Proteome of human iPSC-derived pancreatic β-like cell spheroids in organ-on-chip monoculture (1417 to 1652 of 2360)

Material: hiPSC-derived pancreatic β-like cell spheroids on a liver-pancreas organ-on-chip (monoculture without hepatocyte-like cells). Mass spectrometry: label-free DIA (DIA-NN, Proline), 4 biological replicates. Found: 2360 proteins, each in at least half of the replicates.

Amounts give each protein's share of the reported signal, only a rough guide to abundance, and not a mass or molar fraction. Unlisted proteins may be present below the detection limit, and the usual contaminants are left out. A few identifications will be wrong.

Symbol,Protein id,Protein name,Amount (ppm),Found in
PTPRG,P23470,Receptor-type tyrosine-protein phosphatase gamma,25,2/4
CPOX,P36551,"Oxygen-dependent coproporphyrinogen-III oxidase, mitochondrial",25,4/4
CCDC6,Q16204,Coiled-coil domain-containing protein 6,25,3/4
CUL3,Q13618,Cullin-3,25,4/4
ACIN1,Q9UKV3,Apoptotic chromatin condensation inducer in the nucleus,24,4/4
PDLIM1,O00151,PDZ and LIM domain protein 1,24,4/4
ZCCHC3,Q9NUD5,Zinc finger CCHC domain-containing protein 3,24,4/4
CSNK2A2,P19784,Casein kinase II subunit alpha',24,3/4
DNPH1,O43598,5-hydroxymethyl-dUMP N-hydrolase,24,2/4
C1QL1,O75973,C1q-related factor,24,4/4
AP3M1,Q9Y2T2,AP-3 complex subunit mu-1,24,4/4
TIA1,P31483,Cytotoxic granule associated RNA binding protein TIA1,24,4/4
NAA15,Q9BXJ9,"N-alpha-acetyltransferase 15, NatA auxiliary subunit",24,4/4
PAK2,Q13177,Serine/threonine-protein kinase PAK 2,24,4/4
TNXA,Q16473,Putative tenascin-XA,24,2/4
TRMT10C,Q7L0Y3,tRNA methyltransferase 10 homolog C,24,4/4
TTC38,Q5R3I4,Tetratricopeptide repeat protein 38,24,4/4
RABGGTA,Q92696,Geranylgeranyl transferase type-2 subunit alpha,24,3/4
TXLNA,P40222,Alpha-taxilin,24,3/4
COL4A2,P08572,Collagen alpha-2(IV) chain,24,4/4
ALDH4A1,P30038,"Delta-1-pyrroline-5-carboxylate dehydrogenase, mitochondrial",24,4/4
ATAD3A,Q9NVI7,ATPase family AAA domain-containing protein 3A,24,4/4
NIT1,Q86X76,Deaminated glutathione amidase,24,3/4
ASPH,Q12797,Aspartyl/asparaginyl beta-hydroxylase,24,3/4
EI24,O14681,Etoposide-induced protein 2.4 homolog,24,2/4
ARFGAP2,Q8N6H7,ADP-ribosylation factor GTPase-activating protein 2,24,3/4
SPOCK1,Q08629,Testican-1,23,3/4
NDUFA8,P51970,NADH dehydrogenase [ubiquinone] 1 alpha subcomplex subunit 8,23,3/4
PTGR2,Q8N8N7,Prostaglandin reductase 2,23,4/4
HSDL1,Q3SXM5,Inactive hydroxysteroid dehydrogenase-like protein 1,23,3/4
MAPK14,Q16539,Mitogen-activated protein kinase 14,23,4/4
NRDC,O43847,Nardilysin,23,3/4
HYPK,Q9NX55,Huntingtin-interacting protein K,23,3/4
HMGCL,P35914,"Hydroxymethylglutaryl-CoA lyase, mitochondrial",23,3/4
DLGAP4,Q9Y2H0,Disks large-associated protein 4,23,4/4
ITFG1,Q8TB96,T-cell immunomodulatory protein,23,4/4
ATP13A1,Q9HD20,Endoplasmic reticulum transmembrane helix translocase,23,3/4
DGAT1,O75907,Diacylglycerol O-acyltransferase 1,23,3/4
APRT,P07741,Adenine phosphoribosyltransferase,23,3/4
SHPK,Q9UHJ6,Sedoheptulokinase,23,4/4
HIBADH,P31937,"3-hydroxyisobutyrate dehydrogenase, mitochondrial",23,3/4
GPX7,Q96SL4,Glutathione peroxidase 7,23,2/4
MAGED1,Q9Y5V3,Melanoma-associated antigen D1,23,3/4
ADSL,P30566,Adenylosuccinate lyase,23,4/4
CBS,P35520,Cystathionine beta-synthase,23,3/4
MCU,Q8NE86,"Calcium uniporter protein, mitochondrial",23,2/4
RAB27A,P51159,Ras-related protein Rab-27A,23,3/4
DCTN3,O75935,Dynactin subunit 3,23,2/4
COASY,Q13057,Bifunctional coenzyme A synthase,23,3/4
PTGES2,Q9H7Z7,Prostaglandin E synthase 2,22,3/4
MTX1,Q13505,Metaxin-1,22,3/4
TOR1AIP1,Q5JTV8,Torsin-1A-interacting protein 1,22,4/4
TNKS1BP1,Q9C0C2,182 kDa tankyrase-1-binding protein,22,3/4
EPM2AIP1,Q7L775,EPM2A-interacting protein 1,22,3/4
CPQ,Q9Y646,Carboxypeptidase Q,22,4/4
SRPRB,Q9Y5M8,Signal recognition particle receptor subunit beta,22,2/4
SMPD1,P17405,Sphingomyelin phosphodiesterase,22,3/4
HAX1,O00165,HCLS1-associated protein X-1,22,4/4
DDX19A,Q9NUU7,ATP-dependent RNA helicase DDX19A,22,3/4
CADPS,Q9ULU8,Calcium-dependent secretion activator 1,22,3/4
WDR18,Q9BV38,WD repeat-containing protein 18,22,3/4
DKC1,O60832,H/ACA ribonucleoprotein complex subunit DKC1,21,3/4
CSTF3,Q12996,Cleavage stimulation factor subunit 3,21,4/4
CTPS1,P17812,CTP synthase 1,21,3/4
GDF15,Q99988,Growth/differentiation factor 15,21,3/4
NDUFB6,O95139,NADH dehydrogenase [ubiquinone] 1 beta subcomplex subunit 6,21,2/4
NHP2,Q9NX24,H/ACA ribonucleoprotein complex subunit 2,21,3/4
PRPF31,Q8WWY3,U4/U6 small nuclear ribonucleoprotein Prp31,21,3/4
RAB11FIP1,Q6WKZ4,Rab11 family-interacting protein 1,21,3/4
RIPK1,Q13546,Receptor-interacting serine/threonine-protein kinase 1,21,2/4
RRM2B,Q7LG56,Ribonucleoside-diphosphate reductase subunit M2 B,21,4/4
NRBP1,Q9UHY1,Nuclear receptor-binding protein,21,4/4
VWF,P04275,von Willebrand factor,21,2/4
IRGQ,Q8WZA9,Immunity-related GTPase family Q protein,21,4/4
AASDHPPT,Q9NRN7,L-aminoadipate-semialdehyde dehydrogenase-phosphopantetheinyl transferase,21,4/4
HMOX2,P30519,Heme oxygenase 2,21,3/4
DCX,O43602,Neuronal migration protein doublecortin,21,3/4
CASP3,P42574,Caspase-3,21,3/4
ARPC5L,Q9BPX5,Actin-related protein 2/3 complex subunit 5-like protein,21,2/4
CLPB,Q9H078,Mitochondrial disaggregase,21,2/4
ABCF1,Q8NE71,ATP-binding cassette sub-family F member 1,21,4/4
SF1,Q15637,Splicing factor 1,21,4/4
RAP1GAP2,Q684P5,Rap1 GTPase-activating protein 2,20,3/4
TSPAN7,P41732,Tetraspanin-7,20,4/4
PSMD9,O00233,26S proteasome non-ATPase regulatory subunit 9,20,3/4
MIA2,Q96PC5,Melanoma inhibitory activity protein 2,20,3/4
ERLIN1,O75477,Erlin-1,20,3/4
MRPL19,P49406,Large ribosomal subunit protein bL19m,20,3/4
TLE1,Q04724,Transducin-like enhancer protein 1,20,2/4
LRBA,P50851,Lipopolysaccharide-responsive and beige-like anchor protein,20,4/4
MRPL47,Q9HD33,Large ribosomal subunit protein uL29m,20,3/4
RHOG,P84095,Rho-related GTP-binding protein RhoG,20,3/4
STX12,Q86Y82,Syntaxin-12,20,4/4
PPP5C,P53041,Serine/threonine-protein phosphatase 5,20,3/4
DDRGK1,Q96HY6,DDRGK domain-containing protein 1,20,4/4
ATP5ME,P56385,"ATP synthase F(0) complex subunit e, mitochondrial",20,2/4
UQCRQ,O14949,Cytochrome b-c1 complex subunit 8,20,2/4
TP53I3,Q53FA7,Quinone oxidoreductase PIG3,19,3/4
PGM2L1,Q6PCE3,"Glucose 1,6-bisphosphate synthase",19,3/4
RBM39,Q14498,RNA-binding protein 39,19,4/4
TMOD3,Q9NYL9,Tropomodulin-3,19,3/4
HCCS,P53701,Holocytochrome c-type synthase,19,3/4
AIMP2,Q13155,Aminoacyl tRNA synthase complex-interacting multifunctional protein 2,19,4/4
RTN1,Q16799,Reticulon-1,19,4/4
TMED1,Q13445,Transmembrane emp24 domain-containing protein 1,19,4/4
ACSL3,O95573,Fatty acid CoA ligase Acsl3,19,3/4
UBE2Q1,Q7Z7E8,Ubiquitin-conjugating enzyme E2 Q1,19,4/4
FADS2,O95864,Acyl-CoA 6-desaturase,19,3/4
ACBD3,Q9H3P7,Golgi resident protein GCP60,19,4/4
ITPA,Q9BY32,Inosine triphosphate pyrophosphatase,19,2/4
ATP9A,O75110,Probable phospholipid-transporting ATPase IIA,19,4/4
TMEM11,P17152,"Transmembrane protein 11, mitochondrial",19,2/4
UFD1,Q92890,Ubiquitin recognition factor in ER-associated degradation protein 1,19,4/4
NAPG,Q99747,Gamma-soluble NSF attachment protein,19,3/4
CTBS,Q01459,Di-N-acetylchitobiase,19,3/4
MBOAT7,Q96N66,Membrane-bound acylglycerophosphatidylinositol O-acyltransferase MBOAT7,19,3/4
SQOR,Q9Y6N5,"Sulfide:quinone oxidoreductase, mitochondrial",19,3/4
MTCH1,Q9NZJ7,Mitochondrial carrier homolog 1,19,4/4
COPS3,Q9UNS2,COP9 signalosome complex subunit 3,19,4/4
PEA15,Q15121,Astrocytic phosphoprotein PEA-15,19,2/4
P3H1,Q32P28,Prolyl 3-hydroxylase 1,19,4/4
RBP2,P50120,Retinol-binding protein 2,19,3/4
DNAJC7,Q99615,DnaJ homolog subfamily C member 7,19,4/4
EDC4,Q6P2E9,Enhancer of mRNA-decapping protein 4,19,3/4
MRPS34,P82930,Small ribosomal subunit protein mS34,18,4/4
ETNK1,Q9HBU6,Ethanolamine kinase 1,18,2/4
CRAT,P43155,Carnitine O-acetyltransferase,18,3/4
TMEM70,Q9BUB7,"Transmembrane protein 70, mitochondrial",18,3/4
SCG5,P05408,Neuroendocrine protein 7B2,18,3/4
RAB3GAP2,Q9H2M9,Rab3 GTPase-activating protein non-catalytic subunit,18,3/4
DCPS,Q96C86,m7GpppX diphosphatase,18,3/4
MRPL39,Q9NYK5,Large ribosomal subunit protein mL39,18,3/4
UMPS,P11172,Uridine 5'-monophosphate synthase,18,3/4
TMEM43,Q9BTV4,Transmembrane protein 43,18,3/4
PNPLA6,Q8IY17,Patatin-like phospholipase domain-containing protein 6,18,4/4
PARVB,Q9HBI1,Beta-parvin,18,2/4
ECHDC1,Q9NTX5,Ethylmalonyl-CoA decarboxylase,18,3/4
ATP1B3,P54709,Sodium/potassium-transporting ATPase subunit beta-3,18,4/4
PGPEP1,Q9NXJ5,Pyroglutamyl-peptidase 1,18,3/4
SELENOH,Q8IZQ5,Selenoprotein H,17,4/4
ARID3A,Q99856,AT-rich interactive domain-containing protein 3A,17,3/4
PLOD3,O60568,Multifunctional procollagen lysine hydroxylase and glycosyltransferase LH3,17,4/4
PEX11B,O96011,Peroxisomal membrane protein 11B,17,2/4
MAOB,P27338,Amine oxidase [flavin-containing] B,17,3/4
MTX2,O75431,Metaxin-2,17,2/4
GNA13,Q14344,Guanine nucleotide-binding protein subunit alpha-13,17,4/4
TOM1,O60784,Target of Myb1 membrane trafficking protein,17,3/4
ETHE1,O95571,"Persulfide dioxygenase ETHE1, mitochondrial",17,3/4
MACF1,Q9UPN3,"Microtubule-actin cross-linking factor 1, isoforms 1/2/3/4/5",17,4/4
ATPAF2,Q8N5M1,ATP synthase mitochondrial F1 complex assembly factor 2,17,4/4
CERS2,Q96G23,Ceramide synthase 2,17,3/4
ACADSB,P45954,"Short/branched chain specific acyl-CoA dehydrogenase, mitochondrial",17,4/4
COX7A2,P14406,"Cytochrome c oxidase subunit 7A2, mitochondrial",17,2/4
RHOT2,Q8IXI1,Mitochondrial Rho GTPase 2,17,3/4
MRPS27,Q92552,Small ribosomal subunit protein mS27,17,3/4
PDZK1,Q5T2W1,Na(+)/H(+) exchange regulatory cofactor NHE-RF3,17,4/4
SCLY,Q96I15,Selenocysteine lyase,17,3/4
PC,P11498,"Pyruvate carboxylase, mitochondrial",17,3/4
KPNA2,P52292,Importin subunit alpha-1,17,3/4
PDK3,Q15120,"[Pyruvate dehydrogenase (acetyl-transferring)] kinase isozyme 3, mitochondrial",17,2/4
MAOA,P21397,Amine oxidase [flavin-containing] A,17,3/4
STAT3,P40763,Signal transducer and activator of transcription 3,16,3/4
NUP62,P37198,Nuclear pore glycoprotein p62,16,2/4
PIGT,Q969N2,GPI-anchor transamidase component PIGT,16,4/4
TRIP4,Q15650,Activating signal cointegrator 1,16,3/4
NDUFA12,Q9UI09,NADH dehydrogenase [ubiquinone] 1 alpha subcomplex subunit 12,16,2/4
TIMP1,P01033,Metalloproteinase inhibitor 1,16,2/4
SMAP2,Q8WU79,Stromal membrane-associated protein 2,16,3/4
NCKIPSD,Q9NZQ3,NCK-interacting protein with SH3 domain,16,3/4
ARRB1,P49407,Beta-arrestin-1,16,3/4
ELMOD2,Q8IZ81,ELMO domain-containing protein 2,16,2/4
PIP4K2B,P78356,Phosphatidylinositol 5-phosphate 4-kinase type-2 beta,16,4/4
MRPL46,Q9H2W6,Large ribosomal subunit protein mL46,16,4/4
MRPL17,Q9NRX2,Large ribosomal subunit protein bL17m,16,3/4
DHRS4,Q9BTZ2,Dehydrogenase/reductase SDR family member 4,16,2/4
MRPL38,Q96DV4,Large ribosomal subunit protein mL38,16,4/4
ACAD9,Q9H845,"Complex I assembly factor ACAD9, mitochondrial",16,4/4
SYN1,P17600,Synapsin-1,16,3/4
ARHGEF2,Q92974,Rho guanine nucleotide exchange factor 2,16,3/4
LDAH,Q9H6V9,Lipid droplet-associated hydrolase,16,2/4
VPS25,Q9BRG1,Vacuolar protein-sorting-associated protein 25,16,2/4
UBXN4,Q92575,UBX domain-containing protein 4,16,4/4
PPCS,Q9HAB8,Phosphopantothenate--cysteine ligase,16,2/4
TBCC,Q15814,Tubulin-specific chaperone C,16,3/4
HTRA2,O43464,"Serine protease HTRA2, mitochondrial",16,3/4
RAD50,Q92878,DNA repair protein RAD50,16,3/4
ZC3HAV1,Q7Z2W4,Zinc finger CCCH-type antiviral protein 1,16,4/4
LAMC1,P11047,Laminin subunit gamma-1,15,4/4
NMT1,P30419,Glycylpeptide N-tetradecanoyltransferase 1,15,4/4
ANXA11,P50995,Annexin A11,15,3/4
GFUS,Q13630,GDP-L-fucose synthase,15,3/4
ATP5F1D,P30049,"ATP synthase F(1) complex subunit delta, mitochondrial",15,4/4
GCDH,Q92947,"Glutaryl-CoA dehydrogenase, mitochondrial",15,3/4
IDUA,P35475,Alpha-L-iduronidase,15,3/4
TUSC3,Q13454,Dolichyl-diphosphooligosaccharide--protein glycosyltransferase subunit TUSC3,15,2/4
PDXK,O00764,Pyridoxal kinase,15,2/4
LNPK,Q9C0E8,Endoplasmic reticulum junction formation protein lunapark,15,3/4
ECPAS,Q5VYK3,Proteasome adapter and scaffold protein ECM29,15,3/4
NSUN2,Q08J23,RNA cytosine C(5)-methyltransferase NSUN2,15,3/4
SEC11C,Q9BY50,Signal peptidase complex catalytic subunit SEC11C,15,3/4
CBX1,P83916,Chromobox protein homolog 1,15,3/4
PPP6R3,Q5H9R7,Serine/threonine-protein phosphatase 6 regulatory subunit 3,15,4/4
MFGE8,Q08431,Lactadherin,15,3/4
DBNL,Q9UJU6,Drebrin-like protein,15,4/4
LBR,Q14739,Delta(14)-sterol reductase LBR,14,4/4
FBLN7,Q53RD9,Fibulin-7,14,4/4
ATL3,Q6DD88,Atlastin-3,14,3/4
SUPT16H,Q9Y5B9,FACT complex subunit SPT16,14,4/4
MRPL9,Q9BYD2,Large ribosomal subunit protein bL9m,14,2/4
SUCLG2,Q96I99,"Succinate--CoA ligase [GDP-forming] subunit beta, mitochondrial",14,2/4
CPS1,P31327,"Carbamoyl-phosphate synthase [ammonia], mitochondrial",14,3/4
POFUT1,Q9H488,GDP-fucose protein O-fucosyltransferase 1,14,3/4
SYNJ2BP,P57105,Synaptojanin-2-binding protein,14,3/4
SORT1,Q99523,Sortilin,14,3/4
ANKFY1,Q9P2R3,Rabankyrin-5,14,2/4
AMACR,Q9UHK6,Alpha-methylacyl-CoA racemase,14,3/4
ARMCX3,Q9UH62,Armadillo repeat-containing X-linked protein 3,14,4/4
PIGK,Q92643,GPI-anchor transamidase,14,4/4
RABGAP1,Q9Y3P9,Rab GTPase-activating protein 1,14,3/4
NCBP1,Q09161,Nuclear cap-binding protein subunit 1,14,4/4
TRAPPC3,O43617,Trafficking protein particle complex subunit 3,14,2/4
CAD,P27708,Multifunctional protein CAD,14,4/4
ROCK1,Q13464,Rho-associated protein kinase 1,14,3/4
HDGFL2,Q7Z4V5,Hepatoma-derived growth factor-related protein 2,14,3/4
MRPS2,Q9Y399,Small ribosomal subunit protein uS2m,14,3/4
MRPL18,Q9H0U6,Large ribosomal subunit protein uL18m,14,3/4
MECP2,P51608,Methyl-CpG-binding protein 2,14,4/4
COX6C,P09669,Cytochrome c oxidase subunit 6C,14,2/4
DNAJC10,Q8IXB1,DnaJ homolog subfamily C member 10,13,4/4
PMPCB,O75439,Mitochondrial-processing peptidase subunit beta,13,3/4
TSFM,P43897,"Elongation factor Ts, mitochondrial",13,3/4
EIF2B1,Q14232,Translation initiation factor eIF2B subunit alpha,13,2/4
MAP7,Q14244,Ensconsin,13,3/4
LEMD2,Q8NC56,LEM domain-containing protein 2,13,3/4
SLC27A2,O14975,Long-chain fatty acid transport protein 2,13,3/4
PPP1R12A,O14974,Protein phosphatase 1 regulatory subunit 12A,13,3/4